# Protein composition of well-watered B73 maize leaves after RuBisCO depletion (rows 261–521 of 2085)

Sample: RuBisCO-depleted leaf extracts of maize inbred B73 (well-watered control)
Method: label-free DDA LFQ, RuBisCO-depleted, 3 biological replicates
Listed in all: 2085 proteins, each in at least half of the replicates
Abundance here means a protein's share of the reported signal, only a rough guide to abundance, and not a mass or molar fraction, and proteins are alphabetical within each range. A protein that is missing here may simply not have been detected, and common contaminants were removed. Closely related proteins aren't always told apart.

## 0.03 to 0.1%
gene_or_accession	accession	name
A0A1D6EAC4	A0A1D6EAC4	L-ascorbate peroxidase S chloroplastic/mitochondrial
A0A1D6F3N9	A0A1D6F3N9	Elongation factor Ts, mitochondrial
A0A1D6F5N8	A0A1D6F5N8	Haloacid dehalogenase-like hydrolase domain-containing protein
A0A1D6FH31	A0A1D6FH31	DUF4378 domain protein
A0A1D6GEX5	A0A1D6GEX5	Short chain alcohol dehydrogenase1
A0A1D6HT76	A0A1D6HT76	Protein containing PDZ domain a K-box domain and a TPR region
A0A1D6I134	A0A1D6I134	Enoyl-[acyl-carrier-protein] reductase
A0A1D6J0S0	A0A1D6J0S0	Monodehydroascorbate reductase 5 mitochondrial
A0A1D6JMZ9	A0A1D6JMZ9	Aconitate hydratase
A2T1W7	A2T1W7	Aldose reductase
B4F817	B4F817	Dehydroascorbate reductase like3
B4F836	B4F836	Lactoylglutathione lyase
B4F8K1	B4F8K1	60S ribosomal protein L7-2
B4F8M8	B4F8M8	Exoglucanase1
B4F8X3	B4F8X3	Acyl-coenzyme A oxidase
B4F9K0	B4F9K0	Late embryogenesis abundant protein group 2
B4FAV3	B4FAV3	40S ribosomal protein S3a
B4FBS3	B4FBS3	40S ribosomal protein S14
B4FEK7	B4FEK7	Chloroplast-localized Ptr ToxA-binding protein1
B4FF24	B4FF24	UDP-glucuronic acid decarboxylase 5
B4FID4	B4FID4	Aldo-keto reductase family 4 member C9
B4FPA0	B4FPA0	Alpha/beta-Hydrolases superfamily protein
B4FQQ1	B4FQQ1	Reactive Intermediate Deaminase A chloroplastic
B4FRP4	B4FRP4	Endonuclease 2
B4FS63	B4FS63	26S proteasome non-ATPase regulatory subunit 7 homolog A
B4FUH2	B4FUH2	Aspartate aminotransferase
B4FVB2	B4FVB2	Elongation factor Tu
B4FWU6	B4FWU6	Glutathione reductase
B4FZB8	B4FZB8	Signal recognition particle 54 kDa protein chloroplastic
B4FZM9	B4FZM9	Ubiquitin receptor RAD23c
B4FZP0	B4FZP0	Mg-protoporphyrin IX chelatase
B4G137	B4G137	Ankyrin repeat domain-containing protein 2A
B6SIC6	B6SIC6	Putative ubiquitin-conjugating enzyme family
B6SII7	B6SII7	40S ribosomal protein S15
B6SLX1	B6SLX1	Chaperonin
B6SPL7	B6SPL7	Copper chaperone
B6SRJ5	B6SRJ5	Bifunctional 3-phosphoadenosine 5-phosphosulfate synthetase 2
B6SZ83	B6SZ83	Actin-7
B6TCK3	B6TCK3	NADH-cytochrome b5 reductase
B6TGG7	B6TGG7	3-oxoacyl-[acyl-carrier-protein] synthase
B6TH57	B6TH57	Succinate--CoA ligase
B6THA1	B6THA1	Glutaredoxin homolog1
B6THR9	B6THR9	3-isopropylmalate dehydrogenase
B6THU9	B6THU9	Peroxidase
B6TJ93	B6TJ93	40S ribosomal protein S15a-1
B6TKL9	B6TKL9	Chlorophyll a-b binding protein, chloroplastic
B6TXZ8	B6TXZ8	Alanine aminotransferase 2
B6UHI4	B6UHI4	Vacuolar ATP synthase subunit B isoform 1
B7ZZ42	B7ZZ42	Heat shock 70 kDa protein 3
B8A1R8	B8A1R8	5-methyltetrahydropteroyltriglutamate--homocysteine methyltransferase 1
BMY1	P55005	Beta-amylase
C0P3K6	C0P3K6	Aspartic proteinase A1
C0PM74	C0PM74	Adenylate kinase 4
C0PMQ1	C0PMQ1	Lactoylglutathione lyase
CAT3	P18123	Catalase isozyme 3
cl2-1	Q84TL7	Legumin-like protein
CPN60II	Q43298	Chaperonin CPN60-2, mitochondrial
DHAR2	C0PG07	Dehydroascorbate reductase
FDX1	P27787	Ferredoxin-1, chloroplastic
FKBP70_0	A0A1D6KJP4	Peptidylprolyl isomerase
FRK1	Q6XZ79	Fructokinase-1
GPN1	Q43272	NADP-dependent glyceraldehyde-3-phosphate dehydrogenase
IPP	O48556	Soluble inorganic pyrophosphatase
K7TSX2	K7TSX2	Double Clp-N motif-containing P-loop nucleoside triphosphate hydrolase superfamily protein
K7US39	K7US39	Dihydrolipoyl dehydrogenase
K7VGZ6	K7VGZ6	40S ribosomal protein SA
K7W1Y2	K7W1Y2	50S ribosomal protein L27 chloroplastic
Lhcb4*1	O24561	Chlorophyll a-b binding protein, chloroplastic
LOC100191400	B4F8P0	Eukaryotic aspartyl protease family protein
LOC100191531	B6TQP9	Lipid transfer protein
LOC100191739	B4F9Z6	Enzyme of the cupin superfamily
LOC100192599	A0A1D6H5G3	Rhodanese-like domain-containing protein 4 chloroplastic
LOC100192778	B4FCK9	60S ribosomal protein L22-2
LOC100193370	B4FES7	SHSP domain-containing protein
LOC100193705	A0A1D6KCZ2	Alanine aminotransferase 2 mitochondrial
LOC100194265	B6SNQ7	40S ribosomal protein S16-3
LOC100217011	B4FBH0	Peroxidase
LOC100273134	K7U5A5	14-3-3-like protein
LOC100273254	B4FU15	Extensin-like protein
LOC100274585	B4G233	Dirigent protein
LOC100276340	B6T927	NAD(P)H-quinone oxidoreductase subunit S chloroplastic
LOC100277261	B6UIC1	50S ribosomal protein L12-1
LOC100277526	B6TVT9	Protein LHCP TRANSLOCATION DEFECT
LOC100278647	B6UBR4	Uncharacterized protein
LOC100279332	B6TQ06	Aminomethyltransferase
LOC100280285	B8A2X5	Pectinesterase
LOC100280528	B6SHT0	OB-fold nucleic acid binding domain containing protein
LOC100280580	B4FPD1	Membrane steroid-binding protein 1
LOC100281608	B6SWX3	Anthocyanidin 3-O-glucosyltransferase
LOC100281791	B6SSN3	Chlorophyll a-b binding protein, chloroplastic
LOC100282351	B6T6G1	60S ribosomal protein L12
LOC100282862	B6T7B2	40S ribosomal protein S9-2
LOC100282960	K7V7Y1	Putative bifunctional inhibitor/LTP/seed storage protein family
LOC100283007	B6TDR5	Geranylgeranyl hydrogenase1
LOC100283155	B4FZ35	CHL-Zea mays Chloroplastic lipocalin
LOC100283536	C0PDB6	HXXXD-type acyl-transferase family protein
LOC100283778	B6SIF0	Glycine-rich RNA-binding protein 2
LOC100284127	B6TQ98	Peroxisomal multifunctional enzyme type 2
LOC100284348	C0PNX6	Bowman-Birk type bran trypsin inhibitor
LOC100284590	C0P4T2	Patellin-1
LOC100284707	B6TWN7	Elongation factor 1-alpha
LOC100285173	B6U1J2	50S ribosomal protein L11 chloroplastic
LOC100285398	B6U4G5	Beta-propeller domain of methanol dehydrogenase type
LOC100285733	A0A1D6K8P1	Peptide methionine sulfoxide reductase
LOC100501647	C4J4W3	Hsp70-Hsp90 organizing protein 3
LOC103634557	A0A1D6K0A0	Calvin cycle protein CP12-2 chloroplastic
LOC103647754	A0A1D6EZ36	Peptidyl-prolyl cis-trans isomerase CYP37 chloroplastic
LOC103653691	B6SHW0	60S ribosomal protein L6
LOC542530	B4FUA1	Chlorophyll a-b binding protein, chloroplastic
LOC542632	Q9FQB2	Glutathione S-transferase GST 27
LOC542720	B4FV91	Pathogenesis related protein5
MBF1.2	B4FI06	MBF1 transcription factor
P49087	P49087	V-type proton ATPase catalytic subunit A
PDRP1	Q195N6	Pyruvate, phosphate dikinase regulatory protein, chloroplastic
PER66	A5H454	Peroxidase 66
petA	P46617	Cytochrome f
PIP2-1	Q84RL7	Aquaporin PIP2-1
psaB	P04967	Photosystem I P700 chlorophyll a apoprotein A2
psaC	P11601	Photosystem I iron-sulfur center
psbB	P05641	Photosystem II CP47 reaction center protein
psbC	P48187	Photosystem II CP43 reaction center protein
psbD	P48184	Photosystem II D2 protein
Q5I204	Q5I204	Brain acid soluble protein 1
Q9FQC5	Q9FQC5	Glutathione S-transferase GST 14
rpl14	P08529	Large ribosomal subunit protein uL14c
RPS17	Q9TJN6	Small ribosomal subunit protein uS17c
rps4	P02355	Small ribosomal subunit protein uS4c
rps6-1	O04014	40S ribosomal protein S6
RPS7_2	B6SHM7	40S ribosomal protein S7
SIR	O23813	Sulfite reductase [ferredoxin], chloroplastic
SODCC.2/SODCC.3	P23346	Superoxide dismutase [Cu-Zn] 4AP
TIF5A	P80639	Eukaryotic translation initiation factor 5A
TIL-1	Q38JE7	Temperature-induced lipocalin-1
TUBA2/TUBA1	P14641	Tubulin alpha-2 chain
ZEAMMB73_Zm00001d001843	B6T9S0	Thioredoxin X chloroplastic
ZEAMMB73_Zm00001d003083	A0A1D6E6B3	Isocitrate dehydrogenase
ZEAMMB73_Zm00001d003672	A0A1D6EAS0	40S ribosomal protein S10-1
ZEAMMB73_Zm00001d004894	O24574	Ribulose bisphosphate carboxylase small chain
ZEAMMB73_Zm00001d006439	C0HI97	ATP synthase3
ZEAMMB73_Zm00001d007073	A0A1D6F2R4	Carboxypeptidase
ZEAMMB73_Zm00001d007084	A0A1D6F342	Histone H2B
ZEAMMB73_Zm00001d008377	K7UXK5	Putative alcohol dehydrogenase superfamily protein
ZEAMMB73_Zm00001d008387	B6SHZ1	40S ribosomal protein S5
ZEAMMB73_Zm00001d008619	K7UUB0	Triose phosphate isomerase3
ZEAMMB73_Zm00001d009850	K7VEB9	Importin subunit alpha
ZEAMMB73_Zm00001d010336	A0A1D6FQJ4	Peptide-methionine (R)-S-oxide reductase
ZEAMMB73_Zm00001d012287	A0A1D6G801	DUF7148 domain-containing protein
ZEAMMB73_Zm00001d013076	B4F9G0	60S ribosomal protein L4-1
ZEAMMB73_Zm00001d016373	A0A1D6H703	Aminopeptidase
ZEAMMB73_Zm00001d018069	A0A1D6HKL3	ATP synthase chloroplast subunit1
ZEAMMB73_Zm00001d018090	A0A1D6HKP7	Annexin
ZEAMMB73_Zm00001d020669	A0A1D6I5L0	Formate tetrahyrofolate ligase
ZEAMMB73_Zm00001d023340	A0A1D6ISX4	Elongation factor P
ZEAMMB73_Zm00001d023395	B6UFF4	Pop3 peptide
ZEAMMB73_Zm00001d024835	K7UGI3	Putative thioredoxin superfamily protein
ZEAMMB73_Zm00001d026436	A0A1D6JFP2	Bifunctional inhibitor/lipid-transfer protein/seed storage 2S albumin superfamily protein
ZEAMMB73_Zm00001d031168	B6STA5	Glycine-rich RNA-binding protein 2
ZEAMMB73_Zm00001d031696	A0A1D6KKS1	Peptidylprolyl isomerase
ZEAMMB73_Zm00001d031891	A0A1D6KM07	Peptidase M1 family protein
ZEAMMB73_Zm00001d031939	B4FSL2	40S ribosomal protein S25-2
ZEAMMB73_Zm00001d032114	A0A1D6KNM8	D-3-phosphoglycerate dehydrogenase 2 chloroplastic
ZEAMMB73_Zm00001d033746	P93805	Phosphoglucomutase, cytoplasmic 2
ZEAMMB73_Zm00001d034059	B4FAM6	60S ribosomal protein L13a-1
ZEAMMB73_Zm00001d035095	B6T4U8	Calmodulin
ZEAMMB73_Zm00001d035937	A0A1D6LJS9	Chaperonin 60 subunit beta 2 chloroplastic
ZEAMMB73_Zm00001d036046	A0A1D6LKG8	Magnesium protoporphyrin IX methyltransferase chloroplastic
ZEAMMB73_Zm00001d036371	A0A096S2Q4	ATP-dependent zinc metalloprotease FTSH 5 chloroplastic
ZEAMMB73_Zm00001d038652	B6SHW5	Thioredoxin
ZEAMMB73_Zm00001d039059	A0A1D6MD76	Protease Do-like 1 chloroplastic
ZEAMMB73_Zm00001d039387	A0A096RG04	SOUL heme-binding family protein
ZEAMMB73_Zm00001d044096	C0HIK4	Carbonic anhydrase
ZEAMMB73_Zm00001d044211	A0A1D6NJK9	Phosphoglucomutase chloroplastic
ZEAMMB73_Zm00001d044575	A0A1D6NNV9	Alpha/beta-Hydrolases superfamily protein
ZEAMMB73_Zm00001d044648	C0P4P5	Alpha-L-arabinofuranosidase 1
ZEAMMB73_Zm00001d045221	A0A1D6NUP6	Thiol protease SEN102
ZEAMMB73_Zm00001d045893	A0A1D6NZQ3	Retrovirus-related Pol polyprotein LINE-1
ZEAMMB73_Zm00001d046971	A0A1D6P5R0	Filamentation temperature-sensitive H 2A isoform 1
ZEAMMB73_Zm00001d047765	A0A1D6PD99	Glutathione S-transferase L2 chloroplastic
ZEAMMB73_Zm00001d047789	K7VN08	ATP synthase B chain
ZEAMMB73_Zm00001d049387	B6SQV5	Photosystem II 10 kDa polypeptide
ZEAMMB73_Zm00001d051746	B6TVL4	Calcium sensing receptor, chloroplastic
ZEAMMB73_Zm00001d052809	A0A1D6QK75	Heat shock protein 90-5 chloroplastic

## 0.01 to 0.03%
gene_or_accession	accession	protein
A0A1D6DW07	A0A1D6DW07	D-3-phosphoglycerate dehydrogenase
A0A1D6DW37	A0A1D6DW37	Insect resistance3
A0A1D6DZK9	A0A1D6DZK9	Adenosylmethionine aminotransferase1
A0A1D6E703	A0A1D6E703	Eukaryotic translation initiation factor isoform 4G-2
A0A1D6JIM7	A0A1D6JIM7	Soluble inorganic pyrophosphatase 1
A0A1D6LZY7	A0A1D6LZY7	Heat shock protein 4
A0A1D6N521	A0A1D6N521	Lipoxygenase
A0A1D6N718	A0A1D6N718	Alpha-1,4 glucan phosphorylase
AMADH1A	C0P9J6	Aminoaldehyde dehydrogenase 1a
Ann7	A0A096QXB7	Annexin
atpE	P00835	ATP synthase epsilon chain, chloroplastic
B4F938	B4F938	Necrotic4
B4F9B2	B4F9B2	Acetyl-CoA acetyltransferase, cytosolic 1
B4FPG9	B4FPG9	Phosphoglycolate phosphatase 1A chloroplastic
B4FSV6	B4FSV6	6-phosphogluconate dehydrogenase, decarboxylating
B4FWX5	B4FWX5	Dihydroxy-acid dehydratase chloroplastic
B4FYR2	B4FYR2	60S ribosomal protein L28-1
B6SS34	B6SS34	PsbP domain-containing protein 1 chloroplastic
B6T4R3	B6T4R3	UTP--glucose-1-phosphate uridylyltransferase
B6TIP7	B6TIP7	Peptidyl-prolyl cis-trans isomerase
B6U038	B6U038	Thiol-disulfide isomerase and thioredoxins
B6U2V4	B6U2V4	Peptidylprolyl isomerase
B7ZZP2	B7ZZP2	GTP-binding protein SAR1A
B8A367	B8A367	Cysteine synthase
C0PCX2	C0PCX2	Cysteine synthase
C0PGU8	C0PGU8	Glycerophosphodiester phosphodiesterase GDPDL3
CAD	O24562	Probable cinnamyl alcohol dehydrogenase
CALM1	P41040	Calmodulin
CCOAOMT1	Q9XGD6	Caffeoyl-CoA O-methyltransferase 1
FTRC	P41347	Ferredoxin-thioredoxin reductase catalytic chain, chloroplastic
IDI2	B6TZD1	Methylthioribose-1-phosphate isomerase
K7TSU4	K7TSU4	Beta-D-xylosidase 4
LOC100192890	B4FD03	Aldolase superfamily protein
LOC100194345	B4FID1	40S ribosomal protein S17-1
LOC100194360	B4FIE9	S-adenosylmethionine synthase
LOC100272860	B4FR04	Peptidylprolyl isomerase
LOC100272900	B4FRJ1	Malate dehydrogenase
LOC100275998	B6T2N1	SWIB/MDM2 domain superfamily protein
LOC100276013	B4FR11	Protein CURVATURE THYLAKOID 1A chloroplastic
LOC100280729	B6SL10	Fasciclin-like arabinogalactan protein 2
LOC100282429	C4J2K0	Putative voltage-gated potassium channel subunit beta
LOC100282651	K7U5W7	Wound/stress protein
LOC100282938	A0A096PRE6	Fibrillin1
LOC100283354	A0A1D6KR27	Prolyl carboxypeptidase like protein
LOC103625729	A0A1D6GDM6	DPP6 N-terminal domain-like protein
LOC103636567	A0A1D6K5Y7	Chaperone protein ClpB3 chloroplastic
LOC103641407	K7UGU4	Putative WD40-like beta propeller repeat family protein
LOC542205	Q5IBC6	DANA2
LOC542321	K7TXI5	Chlorophyll a-b binding protein, chloroplastic
LOC542717	B4FD74	Isoflavone reductase-like1
LOX	Q9LKL4	Lipoxygenase
P00056	P00056	Cytochrome c
PER1	A5H8G4	Peroxidase 1
psaA	P04966	Photosystem I P700 chlorophyll a apoprotein A1
PSAH	O65101	Photosystem I reaction center subunit VI, chloroplastic
PURA2	A0A1D6L0I4	Adenylosuccinate synthetase, chloroplastic
Q94IQ8	Q94IQ8	Methyl binding domain106
RAMDAZC7	P31726	Cystatin-1
RPL17	O48557	Large ribosomal subunit protein uL22
ZEAMMB73_Zm00001d004626	A0A1D6EGK8	Putative beta-D-xylosidase 7
ZEAMMB73_Zm00001d007753	A0A1D6F8J3	Eukaryotic aspartyl protease family protein
ZEAMMB73_Zm00001d007884	A0A1D6F9G8	MD-2-related lipid recognition domain-containing protein / ML domain-containing protein
ZEAMMB73_Zm00001d009640	A0A1D6FKV9	Malate dehydrogenase
ZEAMMB73_Zm00001d014919	A0A1D6GXQ7	Glycerate dehydrogenase HPR peroxisomal
ZEAMMB73_Zm00001d018282	A0A1D6HM49	Subtilisin-like protease SBT1.4
ZEAMMB73_Zm00001d018555	B4FKF4	Homoserine kinase
ZEAMMB73_Zm00001d018623	A0A1D6HQR2	Photosynthetic NDH subunit of lumenal location 3 chloroplastic
ZEAMMB73_Zm00001d020402	A0A1D6I3Z9	Putative cinnamyl alcohol dehydrogenase 6
ZEAMMB73_Zm00001d021370	A0A1D6IAH8	Protein CURVATURE THYLAKOID 1B chloroplastic
ZEAMMB73_Zm00001d028426	A0A1D6JW41	40S ribosomal protein S20-1
ZEAMMB73_Zm00001d030694	A0A1D6KE00	Thaumatin-like protein
ZEAMMB73_Zm00001d030698	B6SIR7	Uncharacterized protein
ZEAMMB73_Zm00001d031856	B4FIR4	Glutaredoxin-C5 chloroplastic
ZEAMMB73_Zm00001d038327	B4FKE8	Pi starvation-induced protein
ZEAMMB73_Zm00001d042022	A0A1D6N0K3	Peroxidase
ZEAMMB73_Zm00001d044614	A0A1D6NPJ8	Clathrin heavy chain
ZEAMMB73_Zm00001d044666	A0A1D6NQK6	SMAD/FHA domain-containing protein
ZEAMMB73_Zm00001d044686	A0A1D6NQQ1	Non-specific lipid-transfer protein
ZEAMMB73_Zm00001d053453	A0A1D6QPU0	Phosphoenolpyruvate carboxylase isoform 1